**Homo sapiens SMPDL3A – Cyclic GMP-AMP phosphodiesterase SMPDL3A**

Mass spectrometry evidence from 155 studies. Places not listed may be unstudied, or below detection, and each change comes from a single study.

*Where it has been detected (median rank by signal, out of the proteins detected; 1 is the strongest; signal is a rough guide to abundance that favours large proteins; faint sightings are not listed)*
- feces | no. 170 of 610 (1 study)
- stool | no. 210 of 370 (1 study)
- vitreous humor | no. 330 of 640 (1 study)
- aqueous humor | no. 510 of 1100 (3 studies, 460 to 530)
- prostate tumor orthograft (Homo sapiens with Mus musculus) | no. 870 of 3000 (1 study)
- sweat | no. 510 of 920 (2 studies, 490 to 530)
- bronchoalveolar lavage fluid | no. 770 of 2000 (1 study)
- 22Rv1 cells | no. 1400 of 6000 (4 studies, 1100 to 3700)
- seminal plasma | no. 520 of 780 (1 study)
- semen | no. 720 of 1300 (2 studies, 300 to 1100)
- colon organoids | no. 1800 of 7400 (1 study)
- cerebrospinal fluid | no. 740 of 1100 (2 studies, 660 to 810)
- VCaP cells | no. 1800 of 6300 (2 studies, 1600 to 2000)
- colon goblet cells | no. 2000 of 6800 (1 study)
- stratum corneum | no. 1400 of 3500 (1 study)
- urine | no. 1100 of 2000 (3 studies, 970 to 1400)
- AsPC-1 cells | no. 2200 of 6700 (1 study)
- kidney | no. 1800 of 4500 (3 studies, 1000 to 3200)
- choroid plexus organoids | no. 2100 of 6300 (1 study)
- pancreatic β-like cell spheroids | no. 1300 of 2400 (1 study)
- cytotrophoblast progenitor cells | no. 1600 of 2900 (1 study)
- bile | no. 1300 of 2000 (2 studies, 1300 to 1400)
- epidermis of skin equivalent | no. 1900 of 3700 (1 study)
- pancreatic islets | no. 2100 of 4700 (1 study)
- prostate | no. 1600 of 2500 (1 study)
- hepatocyte-like cells | no. 2000 of 3300 (1 study)
- stem cell-derived islets | no. 2400 of 4700 (1 study)
- colon | no. 2400 of 4600 (2 studies)
- pleura | no. 2700 of 5500 (1 study)
- NCI-H660 cells | no. 3600 of 9500 (1 study)
- hepatocyte spheroids | no. 2300 of 3700 (1 study)
- left ventricle | no. 2300 of 3800 (1 study)
- A-498 cells | no. 3200 of 7400 (1 study)
- GP2d cells | no. 3000 of 6200 (1 study)
- organotypic epidermis | no. 3200 of 6700 (1 study)
- trophoblast stem cells | no. 2600 of 4400 (1 study)
- kidney tubulointerstitium | no. 3200 of 6800 (1 study)
- embryoid bodies | no. 3800 of 8900 (1 study)
- intestinal organoid monolayers (Homo sapiens with microbial community) | no. 3200 of 6300 (1 study)
- SK-MEL-28 cells | no. 4200 of 11000 (1 study)
- WM239A cells | no. 3500 of 7200 (1 study)
- HepAD38 cells | no. 2700 of 4400 (1 study)
- microglia | no. 3500 of 7200 (1 study)
- proximal tubular epithelial cells | no. 3300 of 6400 (1 study)
- pancreatic duct-like organoids | no. 2800 of 4200 (1 study)
- cultured adipocytes | no. 3300 of 6000 (1 study)
- LNCaP cells | no. 3800 of 7700 (2 studies, 3200 to 4400)
- Huh7 cells | no. 3800 of 7500 (6 studies, 2200 to 7100)
- placenta barrier model | no. 3700 of 7000 (1 study)
- jejunal enterocytes | no. 3500 of 6200 (1 study)
- HepG2 cells | no. 4100 of 8200 (5 studies, 2700 to 6400)
- mesangial cells | no. 3800 of 6800 (1 study)
- liver | no. 3500 of 6000 (5 studies, 2400 to 4700)
- kidney cortex | no. 3600 of 6200 (1 study)
- MRC-5 cells | no. 3600 of 5900 (1 study)
- Huh7 cells (Homo sapiens with Severe acute respiratory syndrome coronavirus 2) | no. 4100 of 7600 (1 study)
- kidney tubular epithelial cells | no. 4500 of 9200 (1 study)
- MCF10A cells | no. 3800 of 6300 (1 study)
- iPSC-derived astrocytes (Homo sapiens with JC polyomavirus) | no. 4100 of 7600 (1 study)
- colorectal tumor | no. 4800 of 10000 (1 study)
- MRC-5 cells (Homo sapiens with Simian adenovirus Y25 with Severe acute respiratory syndrome coronavirus 2) | no. 3700 of 5900 (1 study)
- fibroblasts (Homo sapiens with Human betaherpesvirus 5) | no. 4100 of 6900 (1 study)
- liver spheroids | no. 3900 of 5900 (1 study)
- foreskin fibroblasts | no. 4800 of 8800 (1 study)
- skin organoid epidermis | no. 4300 of 7100 (1 study)
- cardiac organoids | no. 4200 of 6600 (1 study)
- HFFF-TERT fibroblasts (Homo sapiens with human cytomegalovirus) | no. 4400 of 7300 (1 study)
- renal proximal tubular epithelial cells (Homo sapiens with BK polyomavirus) | no. 4200 of 6400 (1 study)
- jejunal mucosa | no. 4200 of 6400 (1 study)
- synovial fibroblasts | no. 4000 of 6000 (1 study)
- fibroblasts | no. 4300 of 6800 (1 study)
- renal proximal tubular epithelial cells | no. 4200 of 6400 (1 study)
- LS180 cells | no. 5500 of 11000 (1 study)
- Huh7 cells (Homo sapiens with SARS coronavirus) | no. 4300 of 6500 (1 study)
- SK-MEL-2 cells | no. 5000 of 8000 (1 study)
- MCF7 and T47D cells | no. 4800 of 7400 (1 study)
- trophectoderm-like cells | no. 5200 of 8600 (1 study)
- valve interstitial cells | no. 5000 of 7600 (1 study)
- HEK293 cells | no. 5200 of 8100 (5 studies, 4500 to 7000)
- blood outgrowth endothelial cells | no. 5300 of 8300 (1 study)
- lung | no. 5800 of 9800 (2 studies, 5500 to 6000)
- 293T cells (Homo sapiens with Severe acute respiratory syndrome coronavirus 2) | no. 5100 of 7600 (1 study)
- MCF7 cells | no. 5500 of 8600 (3 studies, 5500 to 5700)
- 293T cells | no. 5200 of 7600 (1 study)
- MM.1S cells | no. 5500 of 8300 (1 study)
- endothelial colony forming cells | no. 5600 of 8300 (1 study)
- embryonic stem cells | no. 6000 of 8900 (1 study)
- iPSC-derived macrophages | no. 6200 of 9100 (1 study)

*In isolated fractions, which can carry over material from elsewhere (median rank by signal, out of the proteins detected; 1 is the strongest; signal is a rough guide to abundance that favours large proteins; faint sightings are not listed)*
- JEG-3 cells, extracellular vesicles | no. 180 of 1600 (1 study)
- KM12L4a cells, culture medium | no. 310 of 2700 (1 study)
- AsPC-1 cells, culture medium | no. 260 of 1300 (1 study)
- PANC-1 cells, culture medium | no. 280 of 1200 (1 study)
- BxPC-3 cells, culture medium | no. 450 of 2600 (1 study)
- LS1034 cells, culture medium | no. 800 of 5700 (1 study)
- MDA-MB-231 cells, culture medium | no. 580 of 2700 (1 study)
- Caco-2 cells, culture medium | no. 600 of 2200 (1 study)
- A549 cells, late endosomes (Homo sapiens with Influenza A virus) | no. 1200 of 7200 (1 study)

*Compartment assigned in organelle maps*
- lysosome (UniProt gives secreted) | MRC-5 cells, HFFF2 cells, fibroblasts, HEK293 cells, SGBS adipocytes, SGBS preadipocytes
- nucleosol (UniProt gives secreted) | HCC827 cells, NCI-H322 cells

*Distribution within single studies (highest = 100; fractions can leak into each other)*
- prostate cancer cell lines 100, kidney cancer cell lines 45, urinary tract cancer cells 36, biliary tract cancer cell lines 35, down to endometrium cancer cell lines 12
- LCC2 cells 100, SK-BR-3 cells 61, MCF7 cells 30, HCC1954 cells 29, down to HCC1937 cells 16
- HCC1419 cells 100, MCF7 cells 45, T47D cells 36, HCC1143 cells 34, down to HCC38 cells 23
- SUM185PE cells 100, MDA-MB-453 cells 77, BT-549 cells 49, HCC2157 cells 49, down to HCC1937 cells 8
- embryoid bodies 100, foreskin fibroblasts 64, embryonic stem cells 31
- AsPC-1 cells 100, HPAC cells 1

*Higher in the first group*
- 6 Gy irradiation (48 h) vs untreated, in PBRM1 knockout cells — human 1BR3-hTERT immortalized fibroblasts — 2-fold (n=2)
- 22Rv1 prostate cancer cells vs benign RWPE-1 cells, both in MEM — human 22Rv1 prostate cancer cells vs human RWPE-1 benign prostate epithelial cells — 3.9-fold (n=3)
- bleomycin (60 ug/mL, 72 h) vs DMSO control — human A549 lung adenocarcinoma cells — 1.5-fold (n=5)
- osteogenic induction for 14 days vs growth medium (day 0), mock control cells — human ASC/TERT1 adipose-derived mesenchymal stem cells carrying an empty vector — 7.9-fold (n=3)
- osteogenic induction for 14 days vs growth medium (day 0), control shRNA cells — human ASC/TERT1 adipose-derived mesenchymal stem cells carrying a control shRNA vector — 19-fold (n=3)
- 20 µM E2 vs untreated — human BT474 breast cancer cells — 3.7-fold (n=4)
- embryoid body differentiation vs undifferentiated stem cells — embryoid bodies differentiated from human HS980 embryonic stem cells vs human HS980 embryonic stem cells — 3.2-fold (n=3)
- neoplastic parenchyma vs histologically healthy acinar parenchyma — microdissected parenchymal regions of pancreas from pancreatic ductal adenocarcinoma patients — 5.2-fold (n=9)
- YRDC knockdown vs control knockdown, both in high threonine medium — human GSC456 glioblastoma stem cells — 1.7-fold (n=4)
- ATP5F1B knockout vs wild type — human HEK293 cells — quantified only in ATP5F1B KO (n=3)
- chronic heat stress 39 °C for 1 day vs 37 °C, wild type — human HEK293T cells — 1.6-fold (n=3)
- chronic heat stress 39 °C for 4 days vs 37 °C, wild type — human HEK293T cells — 2.6-fold (n=3)
- chronic heat stress 39 °C for 4 days vs 37 °C, Hsp90α knockout — human HEK293T cells — 2.1-fold (n=3)
- chronic heat stress 39 °C for 4 days vs 37 °C, Hsp90β knockout — human HEK293T cells — 2-fold (n=3)
- replicative senescent vs proliferative, both ATP-supplemented — NP-40-soluble fraction of human IMR90 lung fibroblasts — 1.6-fold (n=4)
- DMAG-17 (3 days) vs untreated — proliferative early-passage human IMR90 lung fibroblasts — 1.6-fold (n=3)
- replicative senescence vs proliferative — human IMR90 lung fibroblasts — 1.6-fold (n=4)
- day 1 vs day 0 of neuronal differentiation — H9 human embryonic stem cells differentiating into induced neurons by NGN2 induction — 1.4-fold (n=2)
- day 2 vs day 0 of neuronal differentiation — H9 human embryonic stem cells differentiating into induced neurons by NGN2 induction — 1.5-fold (n=2)
- day 4 vs day 0 of neuronal differentiation — H9 human embryonic stem cells differentiating into induced neurons by NGN2 induction — 1.7-fold (n=2)
- day 6 vs day 0 of neuronal differentiation — H9 human embryonic stem cells differentiating into induced neurons by NGN2 induction — 1.5-fold (n=2); this study has 3 more such comparisons
- day 17 of differentiation vs day 0 — human induced pluripotent stem cells differentiated into keratinocytes in culture — 24-fold (n=5)
- day 7 of differentiation vs day 0 iPSCs — human Ff-I01 iPSCs differentiated into hepatocyte-like cells in 2D culture — 1.5-fold (n=3)
- day 9 of differentiation vs day 0 iPSCs — human Ff-I01 iPSCs differentiated into hepatocyte-like cells in 2D culture — 1.9-fold (n=3)
- day 11 of differentiation vs day 0 iPSCs — human Ff-I01 iPSCs differentiated into hepatocyte-like cells in 2D culture — 3.5-fold (n=3)
- day 13 of differentiation vs day 0 iPSCs — human Ff-I01 iPSCs differentiated into hepatocyte-like cells in 2D culture — 10-fold (n=3); this study has 2 more such comparisons
- basal-out suspension culture vs Matrigel culture, both in differentiation medium for 6 days — human jejunal enteroids derived from adult stem cells — 4.6-fold (n=4)
- apical-out suspension culture vs Matrigel culture, both in differentiation medium for 6 days — human jejunal enteroids derived from adult stem cells — 18-fold (n=4)
- 10 nM R1881 vs ethanol vehicle — human LNCaP cells grown in charcoal-stripped serum medium — 2.2-fold (n=3)
- doxycycline-induced expanded PABPN1 (Ala16) vs vehicle — cytosolic fraction of human MB135 myoblasts with inducible PABPN1 Ala16 — 1.8-fold (n=3)
- palbociclib (7 days) vs DMSO, serum-free medium for the last 24 h — human MDA-MB-231 breast cancer cells — 1.5-fold (n=3)
- day 59 duct-like organoids vs day 13 pancreatic progenitors — pancreatic cells differentiated in vitro from human embryonic stem cell line HUES8 — 2-fold (n=3)
- crenolanib vs PDGFB — conditioned medium of human pancreatic stellate cells — 2.9-fold (n=3)
- 500 nM brequinar (7 days) vs DMSO — human PaTu-8902 pancreatic cancer cells — 1.3-fold (n=3)
- palbociclib 6 days vs 2 days — human RPE1 cells arrested in G1 with palbociclib — 1.9-fold (n=3)
- long-term endurance training vs untrained, in men — vastus lateralis skeletal muscle of adult men — 1.7-fold (n=9)
- abrocitinib 4 weeks vs before treatment, lesional skin — skin tape strips from adults with moderate-to-severe atopic dermatitis, abrocitinib arm — 2.2-fold (n=11)
- 2% DMSO vs N2B27 medium without DMSO — human naive pluripotent stem cells differentiated in 2D culture toward trophectoderm — 2.1-fold
- recipients 4 weeks after transplantation vs donors before transplantation — urine of people in living kidney transplantation — 2-fold (n=23)
- GRASP55 knockout vs wild type — secreted proteins in culture medium of human WI-26 fibroblasts — 3.9-fold (n=4)

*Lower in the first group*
- subarachnoid hemorrhage vs control — cerebrospinal fluid from human patients — 1.6-fold (n=4)
- colorectal cancer tumor vs adjacent normal tissue — colon tissue from colorectal cancer patients — 3.6-fold (n=45)
- conversion into adipocyte-like cells vs non-converted fibroblasts — normal human dermal fibroblasts cultured in vitro — quantified only in Fibroblasts (n=6)
- 14 days of differentiation (PBS) vs undifferentiated — human neural stem cells differentiated in culture for 14 days vs human neural stem cells in culture — quantified only in undifferentiated (n=3)
- LYSET knockout vs wild type — lysosomes purified from human HEK293T cells — 17-fold (n=3)
- HNF4A DNA-binding domain deletion vs wild type, at day 16 — immature hepatocytes (day 16 of differentiation) derived from human embryonic stem cells — 3.9-fold (n=4)
- HCMV infection (72 h) vs mock, in wild-type cells — human HFF-1 foreskin fibroblasts — 1.5-fold (n=4)
- MERS-CoV infection (24 h) vs mock — human Huh7 hepatoma cells — 1.3-fold (n=3)
- passage 0 vs day 17 of differentiation — human induced pluripotent stem cells differentiated into keratinocytes in culture — 2-fold (n=5)
- lymphocyte-rich hepatocellular carcinoma vs adjacent normal tissue — formalin-fixed paraffin-embedded liver tissue from patients with hepatocellular carcinoma — 3.3-fold (n=13)
- M1 polarization (LPS + IFN-gamma) vs M2 polarization (IL-4 + IL-13) — in vitro polarized macrophages derived from blood monocytes of healthy donors — quantified only in M2 macrophages (n=3)
- IFN-γ (24 h) vs no IFN-γ, both with negative control siRNA — human NCI-H1944 lung adenocarcinoma cells — 1.4-fold (n=3)
- IFN-γ (48 h) vs no IFN-γ, both with negative control siRNA — human NCI-H1944 lung adenocarcinoma cells — 1.4-fold (n=3)
- PC3 prostate cancer cells vs benign RWPE-1 cells, both in MEM — human PC3 prostate cancer cells vs human RWPE-1 benign prostate epithelial cells — 1.8-fold (n=3)
- JNJ-64619178 plus indisulam (96 h) vs DMSO — human PSN1 pancreatic cancer cells — 2.9-fold (n=8)
- enlarged cells vs contact-inhibited cells, both in palbociclib for 6 days — human RPE1 cells arrested in G1 with palbociclib — 1.5-fold (n=3)
- 10 µM TCBPA vs DMSO (8 days) — in vitro differentiated human SGBS adipocytes — 2.2-fold (n=4)

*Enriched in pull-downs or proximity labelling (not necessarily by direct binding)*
- nanoparticle set B enrichment vs no nanoparticles — human cerebrospinal fluid peptides in the flow-through of mixed-mode anion exchange glycopeptide enrichment — quantified only in Nanoparticle B (n=2)
- TMEM192-3xHA vs TMEM192-2xFLAG IP, in TECPR2 mutant cells — lysosome immunoprecipitations from human 293T cells expressing tagged TMEM192 — quantified only in MUT HA LysoIP (n=4)
- 3D spheres enriched for cancer stem cells vs adherent 2D culture — primary high-grade serous ovarian cancer cells derived from patient ascites and cultured ex vivo — 2.8-fold (n=10)

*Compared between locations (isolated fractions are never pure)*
- late vs early endosomes, infected without amphotericin B — Homo sapiens A549 cells — 6.6-fold higher (n=3)
- supermeres vs extracellular vesicle pellet, 2D culture — conditioned medium of human DiFi colorectal cancer cells — quantified only in Supermere 2D (n=3)
- foreskin fibroblasts vs HS980 embryonic stem cells — Homo sapiens — 2.1-fold higher (n=3)